# At3g52570 – AT3g52570/F22O6_50 in Arabidopsis thaliana [AT3G52570]

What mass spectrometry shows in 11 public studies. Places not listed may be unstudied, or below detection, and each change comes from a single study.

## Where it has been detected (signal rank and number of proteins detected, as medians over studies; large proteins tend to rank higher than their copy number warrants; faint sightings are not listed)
cell suspension culture: rank 2500 of 4800 (1 study)
seed: rank 4000 of 7800 (1 study)
seedling: rank 3900 of 6200 (4 studies, 2100 to 4500)
whole plant: rank 4600 of 7700 (2 studies, 2900 to 6300)

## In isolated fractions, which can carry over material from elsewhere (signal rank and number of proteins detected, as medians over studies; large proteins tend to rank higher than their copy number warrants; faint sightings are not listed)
cell suspension culture, soluble fraction: rank 1500 of 6000 (1 study)

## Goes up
seeds of Arabidopsis thaliana accession Cvi-0 vs seeds of Arabidopsis thaliana accession Col-0 | Cvi-0 vs Col-0, imbibed seeds, polysomal fraction | 3.5× (n=3)

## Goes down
seeds of Arabidopsis thaliana accession Col-0 | imbibed (48 h) vs freshly harvested seeds, polysomal fraction | 4.4× (n=3)
Arabidopsis thaliana plants | nitrogen starvation vs control with nitrogen, in atg5 knockout | 1.5× (n=4)

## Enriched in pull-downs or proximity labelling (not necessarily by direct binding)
streptavidin pull-downs of mitochondria from Arabidopsis thaliana root cell cultures | MTF BirA mitochondrial pull-down vs wild-type control pull-down | 2.4× (n=3)
mRACE affinity purifications from Arabidopsis thaliana root cultures | mRACE pull-down of MTF-labelled mitochondria vs wild-type negative control, root cultures | 3.9× (n=3)